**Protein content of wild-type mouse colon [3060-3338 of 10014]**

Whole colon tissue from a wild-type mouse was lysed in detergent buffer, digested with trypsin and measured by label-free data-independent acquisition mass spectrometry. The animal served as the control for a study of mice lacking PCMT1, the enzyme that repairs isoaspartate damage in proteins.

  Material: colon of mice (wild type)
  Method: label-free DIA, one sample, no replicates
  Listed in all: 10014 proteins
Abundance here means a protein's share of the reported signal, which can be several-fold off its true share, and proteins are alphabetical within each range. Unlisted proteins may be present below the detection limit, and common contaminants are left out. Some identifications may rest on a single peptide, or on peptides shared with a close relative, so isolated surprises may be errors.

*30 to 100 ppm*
gene,protein
Aagab,Alpha- and gamma-adaptin-binding protein p34
Abcc1,Multidrug resistance-associated protein 1
Abcc9,ATP-binding cassette sub-family C member 9
Abhd10,"Palmitoyl-protein thioesterase ABHD10, mitochondrial"
Acadsb,"Short/branched chain specific acyl-CoA dehydrogenase, mitochondrial"
Acd,Adrenocortical dysplasia protein
Acp2,Lysosomal acid phosphatase
Acsl4,Long-chain-fatty-acid--CoA ligase 4
Acss1,"Acetyl-coenzyme A synthetase 2-like, mitochondrial"
Actbl2,Beta-actin-like protein 2
Agpat1,1-acyl-sn-glycerol-3-phosphate acyltransferase alpha
Ampd2,AMP deaminase 2
Anks4b,Ankyrin repeat and SAM domain-containing protein 4B
Anpep,Aminopeptidase N
Ap1m1,AP-1 complex subunit mu-1
Apoc1,Apolipoprotein C-I
Arfgap3,ADP-ribosylation factor GTPase-activating protein 3
Arhgef16,Rho guanine nucleotide exchange factor 16
Arl6ip1,ADP-ribosylation factor-like protein 6-interacting protein 1
Armc1,Armadillo repeat-containing protein 1
Atp6v1c1,V-type proton ATPase subunit C 1
Atp6v1f,V-type proton ATPase subunit F
Atp6v1h,V-type proton ATPase subunit H
Atxn7l3b,Ataxin-7-like protein 3B
B4galt1,"Beta-1,4-galactosyltransferase 1"
Babam2,BRISC and BRCA1-A complex member 2
Bag5,BAG family molecular chaperone regulator 5
Banf1,Barrier-to-autointegration factor
Bax,Apoptosis regulator BAX
Bcl10,B-cell lymphoma/leukemia 10
Bclaf1,Bcl-2-associated transcription factor 1
Bphl,Serine hydrolase BPHL
Brf1,Transcription factor IIIB 90 kDa subunit
Btf3l4,Transcription factor BTF3 homolog 4
C15orf40,UPF0235 protein C15orf40 homolog
Ca4,Carbonic anhydrase 4
Calml4,Calmodulin-like protein 4
Capn5,Calpain-5
Casp6,Caspase-6
Cat,Catalase
Ccdc124,Coiled-coil domain-containing protein 124
Ccdc9,Coiled-coil domain-containing protein 9
Ccnk,Cyclin-K
Cdhr3,Cadherin-related family member 3
Cdk11b,Cyclin-dependent kinase 11B
Cdk5,Cyclin-dependent kinase 5
Cdk9,Cyclin-dependent kinase 9
Ceacam1,Cell adhesion molecule CEACAM1
Cfap20,Cilia- and flagella-associated protein 20
Cfb,Complement factor B
Chga,Chromogranin-A
Chil3,Chitinase-like protein 3
Chmp6,Charged multivesicular body protein 6
Cmbl,Carboxymethylenebutenolidase homolog
Cnrip1,CB1 cannabinoid receptor-interacting protein 1
Cog6,Conserved oligomeric Golgi complex subunit 6
Col1a2,Collagen alpha-2(I) chain
Commd4,COMM domain-containing protein 4
Commd9,COMM domain-containing protein 9
Cpped1,Serine/threonine-protein phosphatase CPPED1
Crnkl1,Crooked neck-like protein 1
Cstf1,Cleavage stimulation factor subunit 1
Cwc15,Spliceosome-associated protein CWC15 homolog
Cyb5r1,NADH-cytochrome b5 reductase 1
Cyp3a13,Cytochrome P450 3A13
Cyth1,Cytohesin-1
Dab2,Disabled homolog 2
Dcp1a,mRNA-decapping enzyme 1A
Dctn6,Dynactin subunit 6
Dcxr,L-xylulose reductase
Ddx47,Probable ATP-dependent RNA helicase DDX47
Dhfr,Dihydrofolate reductase
Dipk2a,Divergent protein kinase domain 2A
Dpp7,Dipeptidyl peptidase 2
Ear2,Eosinophil cationic protein 2
Eci2,Enoyl-CoA delta isomerase 2
Eed,Polycomb protein EED
Elp3,Elongator complex protein 3
Emc2,ER membrane protein complex subunit 2
Enpp1,Ectonucleotide pyrophosphatase/phosphodiesterase family member 1
Exosc7,Exosome complex exonuclease RRP42
Exosc9,Exosome complex component RRP45
F11r,Junctional adhesion molecule A
Fahd1,"Oxaloacetate tautomerase FAHD1, mitochondrial"
Fam114a2,Protein FAM114A2
Fam3c,Protein FAM3C
Fancd2,Fanconi anemia group D2 protein homolog
Fblim1,Filamin-binding LIM protein 1
Fcho2,F-BAR domain only protein 2
FLJ45252,Uncharacterized protein FLJ45252 homolog
Flot1,Flotillin-1
Fnbp1,Formin-binding protein 1
Fth1,Ferritin heavy chain
Ftsj3,pre-rRNA 2'-O-ribose RNA methyltransferase FTSJ3
Gapvd1,GTPase-activating protein and VPS9 domain-containing protein 1
Gar1,H/ACA ribonucleoprotein complex subunit 1
Gipc1,PDZ domain-containing protein GIPC1
Glb1,Beta-galactosidase
Glul,Glutamine synthetase
Golt1b,Vesicle transport protein GOT1B
Gosr2,Golgi SNAP receptor complex member 2
Grwd1,Glutamate-rich WD repeat-containing protein 1
Hagh,"Hydroxyacylglutathione hydrolase, mitochondrial"
Hccs,Holocytochrome c-type synthase
Hexa,Beta-hexosaminidase subunit alpha
Hikeshi,Protein Hikeshi
Hip1,Huntingtin-interacting protein 1
Hook3,Protein Hook homolog 3
Hpf1,Histone PARylation factor 1
Hsbp1,Heat shock factor-binding protein 1
Hspa14,Heat shock 70 kDa protein 14
Ifi205a,Interferon-activable protein 205-A
Ifitm2,Interferon-induced transmembrane protein 2
Inpp5k,Inositol polyphosphate 5-phosphatase K
Itgb2,Integrin beta-2
Itsn1,Intersectin-1
Ivns1abp,Influenza virus NS1A-binding protein homolog
Kiaa0513,Uncharacterized protein KIAA0513
Klc2,Kinesin light chain 2
Klk1,Kallikrein-1
Krtcap2,Dolichyl-diphosphooligosaccharide--protein glycosyltransferase subunit KCP2
Lamb1,Laminin subunit beta-1
Lamtor3,Ragulator complex protein LAMTOR3
Lgr6,Leucine-rich repeat-containing G-protein coupled receptor 6
Lig3,DNA ligase 3
Limd1,LIM domain-containing protein 1
Lrrfip1,Leucine-rich repeat flightless-interacting protein 1
Ly75,Lymphocyte antigen 75
Lyn,Tyrosine-protein kinase Lyn
Maip1,"m-AAA protease-interacting protein 1, mitochondrial"
Map1s,Microtubule-associated protein 1S
Mapre2,Microtubule-associated protein RP/EB family member 2
Mapre3,Microtubule-associated protein RP/EB family member 3
Mcm5,DNA replication licensing factor MCM5
Mettl26,Methyltransferase-like 26
Mgat4c,"Alpha-1,3-mannosyl-glycoprotein 4-beta-N-acetylglucosaminyltransferase C"
Mki67,Proliferation marker protein Ki-67
Mrpl1,Large ribosomal subunit protein uL1m
Mrpl3,Large ribosomal subunit protein uL3m
Mrpl35,Large ribosomal subunit protein bL35m
Mrpl58,Large ribosomal subunit protein mL62
Mrps28,Small ribosomal subunit protein bS1m
Mrps30,Large ribosomal subunit protein mL65
Mrps7,Small ribosomal subunit protein uS7m
Mtatp6,ATP synthase F(0) complex subunit a
Mtif2,"Translation initiation factor IF-2, mitochondrial"
Naip1,Baculoviral IAP repeat-containing protein 1a
Ncoa3,Nuclear receptor coactivator 3
Ndufa1,NADH dehydrogenase [ubiquinone] 1 alpha subcomplex subunit 1
Ndufs7,"NADH dehydrogenase [ubiquinone] iron-sulfur protein 7, mitochondrial"
Nelfcd,Negative elongation factor D
Nfs1,Cysteine desulfurase
Nfya,Nuclear transcription factor Y subunit alpha
Nhsl3,NHS-like protein 3
Nid2,Nidogen-2
Nisch,Nischarin
Nit1,Deaminated glutathione amidase
Nop2,28S rRNA (cytosine-C(5))-methyltransferase
Nqo2,Ribosyldihydronicotinamide dehydrogenase [quinone]
Nt5dc1,5'-nucleotidase domain-containing protein 1
Nudt16,U8 snoRNA-decapping enzyme
Nup160,Nuclear pore complex protein Nup160
Nup62,Nuclear pore glycoprotein p62
Nus1,Dehydrodolichyl diphosphate synthase complex subunit Nus1
Nxn,Nucleoredoxin
Ogfod3,2-oxoglutarate and iron-dependent oxygenase domain-containing protein 3
Ogfr,Opioid growth factor receptor
Os9,Protein OS-9
Pak1ip1,p21-activated protein kinase-interacting protein 1
Pakap,PALM2-AKAP2 fusion protein
Papola,Poly(A) polymerase alpha
Pcp4l1,Purkinje cell protein 4-like protein 1
Pcyox1,Prenylcysteine oxidase 1
Pde2a,"cGMP-dependent 3',5'-cyclic phosphodiesterase"
Pdlim4,PDZ and LIM domain protein 4
Pdxk,Pyridoxal kinase
Pes1,Pescadillo homolog
Pisd,"Phosphatidylserine decarboxylase proenzyme, mitochondrial"
Plcg2,"1-phosphatidylinositol 4,5-bisphosphate phosphodiesterase gamma-2"
Pld3,5'-3' exonuclease PLD3
Pml,Protein PML
Pnn,Pinin
Polr2a,DNA-directed RNA polymerase II subunit RPB1
Pomp,Proteasome maturation protein
Ppie,Peptidyl-prolyl cis-trans isomerase E
Ppih,Peptidyl-prolyl cis-trans isomerase H
Ppp4r3a,Serine/threonine-protein phosphatase 4 regulatory subunit 3A
Ppt2,Lysosomal thioesterase PPT2
Ppwd1,Peptidylprolyl isomerase domain and WD repeat-containing protein 1
Praf2,PRA1 family protein 2
Prcp,Lysosomal Pro-X carboxypeptidase
Prkra,Interferon-inducible double-stranded RNA-dependent protein kinase activator A
Psmd10,26S proteasome non-ATPase regulatory subunit 10
Ptprk,Receptor-type tyrosine-protein phosphatase kappa
Pts,6-pyruvoyl tetrahydrobiopterin synthase
Pxdn,Peroxidasin homolog
Pycr2,Pyrroline-5-carboxylate reductase 2
Pym1,Partner of Y14 and mago
Rab3gap2,Rab3 GTPase-activating protein non-catalytic subunit
Rae1,mRNA export factor
Raf1,RAF proto-oncogene serine/threonine-protein kinase
Ranbp17,Ran-binding protein 17
Rars2,"Probable arginine--tRNA ligase, mitochondrial"
Rbm42,RNA-binding protein 42
Rbms2,"RNA-binding motif, single-stranded-interacting protein 2"
Rbms3,"RNA-binding motif, single-stranded-interacting protein 3"
Rcor1,REST corepressor 1
Rela,Transcription factor p65
Rfc4,Replication factor C subunit 4
Rfc5,Replication factor C subunit 5
Rnaseh2a,Ribonuclease H2 subunit A
Rpa2,Replication protein A 32 kDa subunit
Rpe,Ribulose-phosphate 3-epimerase
Rpf2,Ribosome production factor 2 homolog
Rpp30,Ribonuclease P protein subunit p30
Rps6ka2,Ribosomal protein S6 kinase alpha-2
Rras2,Ras-related protein R-Ras2
Runx3,Runt-related transcription factor 3
Scaf8,SR-related and CTD-associated factor 8
Scfd2,Sec1 family domain-containing protein 2
Scyl2,SCY1-like protein 2
Sdf4,45 kDa calcium-binding protein
Sec24a,Protein transport protein Sec24A
Sestd1,SEC14 domain and spectrin repeat-containing protein 1
Siah1a/Siah1b,E3 ubiquitin-protein ligase SIAH1A
Sil1,Nucleotide exchange factor SIL1
Sirt2,NAD-dependent protein deacetylase sirtuin-2
Slc35b2,Adenosine 3'-phospho 5'-phosphosulfate transporter 1
Slc5a8,Sodium-coupled monocarboxylate transporter 1
Slc6a14,Sodium- and chloride-dependent neutral and basic amino acid transporter B(0+)
Slfn5,Schlafen family member 5
Smad2,Mothers against decapentaplegic homolog 2
Smap1,Stromal membrane-associated protein 1
Smpd2,Sphingomyelin phosphodiesterase 2
Sms,Spermine synthase
Smug1,Single-strand selective monofunctional uracil DNA glycosylase
Snrnp27,U4/U6.U5 small nuclear ribonucleoprotein 27 kDa protein
Spag9,C-Jun-amino-terminal kinase-interacting protein 4
Ssrp1,FACT complex subunit SSRP1
Sting1,Stimulator of interferon genes protein
Stk38,Serine/threonine-protein kinase 38
Strip1,Striatin-interacting protein 1
Strn3,Striatin-3
Swi5,DNA repair protein SWI5 homolog
Synpr,Synaptoporin
Tcaf2,TRPM8 channel-associated factor 2
Tmem14c,Transmembrane protein 14C
Tmem30a,Cell cycle control protein 50A
Tmem45b,Transmembrane protein 45B
Tmem53,Transmembrane protein 53
Tnc,Tenascin
Tom1,Target of Myb1 membrane trafficking protein
Tprg1l,Tumor protein p63-regulated gene 1-like protein
Trappc11,Trafficking protein particle complex subunit 11
Trappc4,Trafficking protein particle complex subunit 4
Triap1,TP53-regulated inhibitor of apoptosis 1
Trmt2a,tRNA (uracil-5-)-methyltransferase homolog A
Trpm4,Transient receptor potential cation channel subfamily M member 4
Ube2j1,Ubiquitin-conjugating enzyme E2 J1
Ube2l6,Ubiquitin/ISG15-conjugating enzyme E2 L6
Ube3c,Ubiquitin-protein ligase E3C
Ube4b,Ubiquitin conjugation factor E4 B
Ubqln4,Ubiquilin-4
Ubxn6,UBX domain-containing protein 6
Uck2,Uridine-cytidine kinase 2
Usp47,Ubiquitin carboxyl-terminal hydrolase 47
Utp15,U3 small nucleolar RNA-associated protein 15 homolog
Vps28,Vacuolar protein sorting-associated protein 28 homolog
Vps52,Vacuolar protein sorting-associated protein 52 homolog
Vps53,Vacuolar protein sorting-associated protein 53 homolog
Wnk1,Serine/threonine-protein kinase WNK1
Xaf1,XIAP-associated factor 1
Xpot,Exportin-T
Xrcc5,X-ray repair cross-complementing protein 5
Yif1a,Protein YIF1A
Yipf3,Protein YIPF3
Yipf6,Protein YIPF6
Znf326,DBIRD complex subunit ZNF326
Zwilch,Protein zwilch homolog